CYFIP2, Cytoplasmic FMR1-interacting protein 2 in Homo sapiens [Q96F07] (entries 1 to 298 of 597)

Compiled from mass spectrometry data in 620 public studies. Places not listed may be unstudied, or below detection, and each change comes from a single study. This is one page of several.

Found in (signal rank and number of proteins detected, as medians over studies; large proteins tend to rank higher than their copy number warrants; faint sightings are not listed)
CA1 region of hippocampus: #180 of 5300 (1 study)
Burkitt lymphoma tumor: #190 of 4900 (1 study)
entorhinal cortex: #210 of 4800 (1 study)
perirhinal cortex: #230 of 4900 (1 study)
OCI-Ly1 cells: #320 of 7900 (1 study)
dentate gyrus: #270 of 4900 (1 study)
NALM-6 cells: #340 of 8100 (1 study)
neutrophils: #300 of 3100 (4 studies, 170 to 680)
Purkinje cells: #320 of 3400 (1 study)
cerebral cortex: #430 of 5500 (5 studies, 300 to 750)
temporal cortex: #430 of 4800 (2 studies, 340 to 530)
iPSC-derived retinal pigment epithelium: #570 of 7600 (1 study)
memory T cells: #500 of 5500 (1 study)
lymphoblastoid cells: #410 of 3600 (2 studies, 340 to 480)
hippocampus: #450 of 4100 (4 studies, 180 to 630)
blood neutrophils: #420 of 3500 (10 studies, middle half 370 to 540)
myocardium: #560 of 6000 (1 study)
frontal cortex: #430 of 3500 (6 studies, 200 to 690)
naive T cells: #540 of 5400 (1 study)
B cells: #510 of 4400 (2 studies, 400 to 610)
T2 cells: #520 of 4700 (1 study)
prefrontal cortex: #310 of 1600 (3 studies, 250 to 350)
low-density neutrophils: #440 of 3200 (1 study)
brain: #530 of 4500 (4 studies, 220 to 790)
naive B cells: #480 of 3300 (2 studies, 450 to 510)
enteroids: #670 of 6300 (1 study)
MOLT-4 cells: #650 of 5600 (2 studies, 510 to 790)
temporal lobe: #540 of 3800 (1 study)
C-33 A cells: #330 of 1400 (1 study)
white matter: #500 of 3100 (4 studies, 170 to 1100)
JeKo-1 cells: #680 of 5500 (1 study)
substantia nigra: #530 of 3200 (4 studies, 190 to 870)
cerebellum: #580 of 3700 (5 studies, 240 to 810)
NCI-H929 cells: #890 of 8500 (1 study)
K029A cells: #790 of 6600 (1 study)
olfactory bulb: #540 of 3000 (2 studies, 520 to 560)
glioblastoma tumor: #560 of 3100 (1 study)
parietal cortex: #620 of 3700 (1 study)
CD8+ CAR-T cells: #820 of 6400 (1 study)
tonsil: #730 of 5000 (1 study)
chronic lymphocytic leukemia cells: #640 of 3800 (3 studies, 340 to 680)
middle temporal gyrus: #600 of 3200 (1 study)
induced regulatory T cells: #640 of 3500 (1 study)
conventional CD4+ T cells: #600 of 3000 (1 study)
thymus: #610 of 3100 (1 study)
umbilical cord blood: #520 of 2200 (1 study)
HSB-2 cells: #640 of 3300 (1 study)
occipital cortex: #690 of 3800 (1 study)
midbrain organoids: #740 of 4400 (2 studies, 450 to 1000)
activated CD4+ T cells: #660 of 3400 (1 study)
cultured cancer cells: #1000 of 8300 (1 study)
iPSC-derived neural cells: #1000 of 8300 (1 study)
dorsolateral prefrontal cortex: #600 of 2800 (1 study)
CD3+ T cells: #640 of 3100 (1 study)
ALL-SIL cells: #660 of 3300 (1 study)
induced neurons: #880 of 5900 (5 studies, 430 to 2300)
pluripotent stem cell-derived neurons: #740 of 4100 (1 study)
regulatory T cells: #650 of 3100 (1 study)
Flp-In 293 cells: #1000 of 7700 (1 study)
CD8+ T cell clones: #640 of 2800 (1 study)
CD4+ T cells: #1000 of 7700 (3 studies, 840 to 2300)
sensorimotor cortex: #690 of 3200 (1 study)
iPSC-derived neurons: #1000 of 6900 (5 studies, 660 to 1900)
HFFF-TERT fibroblasts (Homo sapiens with human cytomegalovirus): #930 of 5800 (1 study)
CCRF-CEM cells: #740 of 3600 (1 study)
renal proximal tubular epithelial cells (Homo sapiens with BK polyomavirus): #1100 of 7500 (1 study)
renal proximal tubular epithelial cells: #1100 of 7500 (1 study)
Ramos cells: #830 of 4500 (5 studies, 690 to 1200)
PEER cells: #730 of 3400 (1 study)
TIG-3 cells: #1000 of 6700 (1 study)
HPB-ALL cells: #720 of 3200 (1 study)
kidney tubulointerstitium: #1000 of 6800 (1 study)
sputum: #600 of 2200 (2 studies, 580 to 620)
iPSC-derived dopaminergic neurons: #1200 of 8800 (1 study)
CD34+ hematopoietic stem/progenitor cells: #1100 of 7000 (1 study)
P12-ICHIKAWA cells: #760 of 3300 (1 study)
WaGa cells (Homo sapiens with Merkel cell polyomavirus): #860 of 4200 (1 study)
cortical organoids: #920 of 4900 (4 studies, 170 to 1300)
iPSC-derived neuronal cells: #1200 of 7600 (1 study)
LOUCY cells: #800 of 3600 (1 study)
CD4+CCR6+ T cells: #940 of 5000 (1 study)
brain organoids (Homo sapiens with Oropouche virus): #970 of 5200 (1 study)
fibroblasts (Homo sapiens with Murine respirovirus): #1200 of 7300 (1 study)
peripheral blood mononuclear cells: #1100 of 5900 (5 studies, 550 to 1100)
urothelial cells (Homo sapiens with BK polyomavirus): #1200 of 7500 (1 study)
cortical plate: #710 of 2600 (1 study)
brainstem: #890 of 4000 (1 study)
KARPAS-45 cells: #820 of 3400 (1 study)
colorectal cancer organoid cells: #990 of 4700 (2 studies, 240 to 1700)
MKL-1 cells (Homo sapiens with Merkel cell polyomavirus): #910 of 3900 (1 study)
cerebral organoids: #1100 of 6100 (7 studies, 390 to 2000)
fibroblasts: #1200 of 7000 (2 studies, 1100 to 1400)
urothelial cells: #1300 of 7500 (1 study)
MOLT-16 cells: #860 of 3400 (1 study)
T cells: #920 of 3700 (7 studies, 820 to 1500)
Merkel cell carcinoma xenograft tumor (Homo sapiens with Mus musculus): #1600 of 11000 (1 study)
THP-1 macrophages (Homo sapiens with Vaccinia virus): #1300 of 7200 (1 study)
HFFF-TERT fibroblasts: #1300 of 6900 (2 studies, 1200 to 1400)
HFFF-TERT fibroblasts (Homo sapiens with Vaccinia virus): #1400 of 6900 (2 studies, 1300 to 1400)
cortical neurons: #760 of 2200 (1 study)
cerebellar cortex: #640 of 1500 (1 study)
T-ALL cells: #1500 of 7500 (1 study)
fibroblasts (Homo sapiens with human cytomegalovirus): #1400 of 6600 (1 study)
iPSC-derived cortical neurons: #1300 of 5500 (2 studies, 190 to 2400)
CD8+ T cells: #860 of 2400 (4 studies, 660 to 1200)
PeTa cells: #1100 of 3700 (1 study)
ARPE-19 cells: #1500 of 6600 (2 studies, 910 to 2000)
neural stem cells: #1700 of 8400 (2 studies, 1200 to 2200)
CD4+ CAR-T cells: #1300 of 5100 (1 study)
RC-K8 cells: #1600 of 7800 (1 study)
HMy2.C1R cells: #1600 of 7700 (1 study)
aortic smooth muscle cells: #1400 of 5300 (1 study)
anterior lens capsule: #1400 of 5500 (1 study)
uterine fluid: #940 of 2400 (1 study)
MM.1S cells: #1400 of 5400 (7 studies, 480 to 3600)
retina: #1200 of 4100 (2 studies, 1100 to 1400)
leukocytes: #570 of 880 (1 study)
fibroblasts (Homo sapiens with Human betaherpesvirus 5): #1600 of 6900 (1 study)
bronchoalveolar lavage fluid: #1300 of 4600 (1 study)
lymphoma cell lines: #1900 of 9100 (1 study)
JJN-3 cells: #1800 of 8400 (1 study)
SUP-T1 cells: #1100 of 2700 (2 studies, 820 to 1300)
AMO-1 cells: #1500 of 5300 (1 study)
COR-L24 cells: #1900 of 8500 (1 study)
amygdala: #840 of 1700 (1 study)
RS4;11 cells: #1600 of 5800 (1 study)
BT-474 cells: #1800 of 7300 (2 studies, 1100 to 2500)
peripheral blood AML blasts: #1600 of 5500 (1 study)
medulla oblongata: #1100 of 2900 (1 study)
NB1 cells: #1900 of 8300 (2 studies, 1100 to 2800)
THP-1 macrophages: #1700 of 6300 (2 studies, 1300 to 2100)
iPSC-derived midbrain dopaminergic neurons: #1800 of 6800 (2 studies, 1200 to 2300)
Jurkat cells: #1700 of 6300 (16 studies, middle half 1100 to 2100)
high-grade glioma: #1400 of 4600 (1 study)
BT-549 cells: #1700 of 6100 (2 studies, 1200 to 2100)
TEX cells: #1800 of 6800 (1 study)
SiHa cells: #830 of 1400 (1 study)
SEM cells: #2000 of 8100 (1 study)
intermediate monocytes: #1400 of 4100 (1 study)
patient-derived tumoroids: #1800 of 6600 (1 study)
heart: #1300 of 3600 (2 studies, 930 to 1800)
pelvis: #1700 of 5400 (1 study)
endometrium: #1500 of 4000 (1 study)
HEK293A cells: #1600 of 4400 (1 study)
medulloblastoma tumor: #2100 of 8300 (1 study)
HPAC cells: #1800 of 6100 (1 study)
diffuse intrinsic pontine glioma cells: #1400 of 3300 (1 study)
pancreatic β-like cell spheroids: #1200 of 2400 (1 study)
SD-1 cells: #1800 of 5700 (1 study)
BE(2)-C cells: #2100 of 7400 (1 study)
RCC4 cells: #2000 of 6300 (1 study)
skin-derived mast cells: #1600 of 4100 (1 study)
MV4-11 cells: #2300 of 8400 (2 studies, 1800 to 2800)
neural progenitor cells: #2100 of 6500 (4 studies, 820 to 3800)
HFFF-TERT fibroblasts (Homo sapiens with Human betaherpesvirus 5): #2200 of 7000 (2 studies, 1800 to 2500)
OPM-2 cells: #2300 of 8100 (1 study)
cardiac organoids: #1900 of 5200 (2 studies, 1100 to 2700)
vertebra: #2000 of 5700 (1 study)
LS1034 cells: #2300 of 7900 (1 study)
drain fluid: #1000 of 1500 (1 study)
Flp-In T-REx 293 cells: #2400 of 8300 (1 study)
RPMI-8226 cells: #2100 of 6200 (2 studies, 1400 to 2800)
blood platelets: #1700 of 4100 (1 study)
carotid atherosclerotic plaque: #1800 of 4400 (1 study)
LGG275 astrocytoma cells: #2000 of 5300 (1 study)
TT cells: #2400 of 8100 (1 study)
HUVEC: #2500 of 8500 (3 studies, 930 to 4100)
Hs 578T cells: #2000 of 5500 (1 study)
subcutaneous adipose tissue: #1700 of 3900 (1 study)
breast tumor: #2100 of 5700 (2 studies, 770 to 3400)
QBI-293 cells: #2300 of 7000 (1 study)
motor cortex: #1600 of 3000 (1 study)
HT-1080 cells: #2600 of 8200 (3 studies, 1900 to 3600)
NB4 cells: #1800 of 3800 (1 study)
thyroid: #1300 of 2200 (1 study)
JHOC-5 cells: #2400 of 6900 (2 studies, 2300 to 2500)
umbilical vein endothelial cells: #2200 of 5900 (2 studies, 820 to 3600)
medulloblastoma: #2500 of 7700 (2 studies, 2100 to 2900)
NCI-H660 cells: #2800 of 9500 (1 study)
retinal pigment epithelium: #2500 of 7100 (1 study)
HEK293T cells (Homo sapiens with Severe acute respiratory syndrome coronavirus 2): #2100 of 5200 (1 study)
ventricular zone: #1500 of 2600 (1 study)
head and neck squamous cell carcinoma tumor: #2800 of 9200 (1 study)
skull: #1900 of 4200 (2 studies)
KG-1a cells: #2300 of 6000 (1 study)
glioblastoma cells: #2500 of 7200 (3 studies, 2100 to 6400)
kidney cortex: #2400 of 6200 (1 study)
UPMM3 cells: #1700 of 3200 (1 study)
ovary: #1400 of 2300 (1 study)
UPMM2 cells: #1700 of 3000 (1 study)
induced pluripotent stem cells: #2700 of 7800 (13 studies, middle half 1900 to 4000)
SKM-1 cells: #2400 of 6000 (1 study)
HepG2 cells: #2800 of 7800 (10 studies, middle half 2400 to 3100)
kidney tubular epithelial cells: #3000 of 9200 (1 study)
AML cells: #2300 of 5400 (2 studies, 720 to 3900)
T-REx-293 cells: #2600 of 7100 (2 studies, 2400 to 2900)
kidney tubules: #2200 of 5000 (1 study)
OCI cells: #1700 of 2900 (1 study)
embryoid bodies: #3100 of 9500 (1 study)
HEK293T cells: #2500 of 6200 (29 studies, middle half 2200 to 3200)
kidney: #2100 of 4200 (4 studies, 1100 to 2700)
KG-1 cells: #2500 of 6000 (1 study)
MEG-01 cells: #2800 of 7300 (2 studies, 1600 to 3900)
AsPC-1 cells: #2700 of 6700 (1 study)
GAMG cells: #2600 of 6600 (1 study)
frontal lobe: #1800 of 3000 (1 study)
kidney endothelial cells: #3100 of 8500 (1 study)
SH-SY5Y cells: #2900 of 7500 (13 studies, middle half 1300 to 3700)
iPSC-derived astrocytes (Homo sapiens with JC polyomavirus): #2900 of 7600 (1 study)
bile duct: #2300 of 4600 (1 study)
pelvis bone marrow: #2500 of 5500 (1 study)
MCF10A cells: #3100 of 8400 (2 studies, 1100 to 5100)
ERα-CALUX cells: #2300 of 4700 (1 study)
organotypic epidermis: #2800 of 6700 (1 study)
ovarian clear cell carcinoma cells: #2700 of 6100 (1 study)
mesenchymal stem cells: #2900 of 7200 (2 studies, 1500 to 4300)
cardiac endothelial cells: #3100 of 8400 (1 study)
KBM-7 cells: #3000 of 7500 (1 study)
DLD-1 cells: #3200 of 8900 (3 studies, 1200 to 4100)
KURAMOCHI cells: #2500 of 5100 (1 study)
peripheral blood leukemia cells: #2600 of 5600 (3 studies, 1200 to 3900)
neural stem cell spheroids: #1800 of 2600 (1 study)
mature monocyte-derived dendritic cells (Homo sapiens with human herpesvirus 1): #2100 of 3800 (1 study)
blood: #2000 of 3400 (1 study)
lung endothelial cells: #3200 of 8500 (1 study)
SIG-M5 cells: #2700 of 5800 (1 study)
placenta: #1800 of 2500 (1 study)
stem cell-derived cardiomyocyte aggregates: #2200 of 4000 (1 study)
U2OS cells: #2900 of 6600 (11 studies, middle half 2200 to 3500)
pericytes (Homo sapiens with Severe acute respiratory syndrome coronavirus 2): #2900 of 6500 (1 study)
intestinal epithelial cell monolayers: #2600 of 5500 (1 study)
iPSC-derived astrocytes: #2900 of 6900 (3 studies, 2600 to 3100)
heart left ventricle: #2600 of 5300 (2 studies, 880 to 4300)
NCI-H2030 cells: #2500 of 5000 (1 study)
KCNR cells: #3300 of 8700 (1 study)
HEK293 cells: #2900 of 6500 (36 studies, middle half 1900 to 3400)
monocyte-derived mature dendritic cells: #2200 of 3800 (1 study)
CD34+ bone marrow cells: #2300 of 4100 (1 study)
MelJuSo cells: #2600 of 5000 (2 studies, 1700 to 3500)
pericytes (Homo sapiens with Human immunodeficiency virus 1 with Severe acute respiratory syndrome coronavirus 2): #2900 of 6500 (1 study)
U937 cells: #3000 of 6800 (2 studies, 2500 to 3600)
embryonic stem cells: #3300 of 8000 (4 studies, 820 to 4400)
femoral artery: #2200 of 3600 (1 study)
EA.hy926 cells: #3300 of 7900 (2 studies, 2500 to 4000)
A549 cells (Homo sapiens with Influenza A virus): #3400 of 8600 (3 studies, 2900 to 4600)
AML blasts: #2600 of 5000 (1 study)
HEK293 Flp-In cells: #3400 of 8400 (1 study)
placenta barrier model: #3100 of 7000 (1 study)
melanoma: #3200 of 7300 (3 studies, 1400 to 4500)
Calu-3 cells (Homo sapiens with Severe acute respiratory syndrome coronavirus 2): #3300 of 7400 (3 studies, 2000 to 4500)
mobilized peripheral blood CD34+ cells: #3500 of 8300 (1 study)
iPSC-derived macrophages: #2800 of 5300 (1 study)
MCF7-TR cells: #2100 of 3100 (1 study)
iPSC-derived cardiomyocytes: #3000 of 6300 (4 studies, 1300 to 4300)
SCaBER cells: #2900 of 5400 (1 study)
IGROV1 cells: #2800 of 5200 (1 study)
dermal fibroblasts: #3000 of 5700 (3 studies, 1800 to 3200)
Mast97 cells: #3700 of 8700 (1 study)
colon organoids: #2900 of 5400 (2 studies, 1600 to 4200)
bone marrow stromal stem cells: #2400 of 3700 (1 study)
MAST109 cells: #3700 of 8700 (1 study)
leukemic stem/progenitor cells: #3500 of 7800 (1 study)
SK-OV-3 cells: #2800 of 4900 (2 studies, 2600 to 3000)
PLB-985 cells: #3100 of 5900 (1 study)
monocyte-derived macrophages: #2900 of 5100 (2 studies, 2300 to 3400)
D283 Med cells: #3900 of 9600 (1 study)
pancreatic islets: #3300 of 6900 (1 study)
pleura: #3000 of 5500 (1 study)
HAP1 cells: #3400 of 7100 (10 studies, middle half 2700 to 4100)
aortic endothelial cells: #3700 of 8600 (1 study)
SNU-C5 cells (Homo sapiens with Escherichia coli): #3900 of 9100 (1 study)
lung: #3500 of 7300 (4 studies, 1100 to 4600)
LP-1 cells: #3700 of 8100 (1 study)
pancreatic neuroendocrine neoplasm: #3400 of 7000 (1 study)
OCI-AML2 cells: #3200 of 6100 (1 study)
mature monocyte-derived dendritic cells: #2600 of 3800 (1 study)
SNU-C5 cells: #3700 of 8000 (1 study)
craniopharyngioma: #2500 of 3600 (1 study)
differentiated neural progenitor cells: #3200 of 5900 (1 study)
A673 cells: #3200 of 5900 (2 studies, 3000 to 3400)
colon: #2800 of 4400 (5 studies, 870 to 4800)
GSC456 glioblastoma stem cells: #3500 of 7000 (1 study)
monocyte-derived mature dendritic cells (Homo sapiens with Human alphaherpesvirus 1): #2600 of 3900 (1 study)
MUTZ-3 cells: #2700 of 4200 (1 study)
iPSC-derived cardioids: #2900 of 4600 (1 study)
brain endothelial cells: #3900 of 8500 (1 study)
neurons: #3300 of 5800 (1 study)
lung tumor: #3500 of 6800 (2 studies, 3200 to 3900)
A549-ACE2 cells: #3400 of 6300 (1 study)
A549 cells (Homo sapiens with Influenza B virus): #3200 of 5300 (1 study)
Ishikawa cells: #3600 of 6800 (1 study)
SaOS-2 cells: #3600 of 7000 (1 study)
VCaP cells: #3400 of 6300 (2 studies, 2600 to 4300)
MNT-1 cells: #3300 of 5800 (2 studies, 2500 to 4100)
A549 cells: #3700 of 7300 (13 studies, middle half 1500 to 4700)
HUVEC-CS cells: #3400 of 5900 (1 study)
GP2d cells: #3400 of 6200 (1 study)
pericytes: #3500 of 6500 (1 study)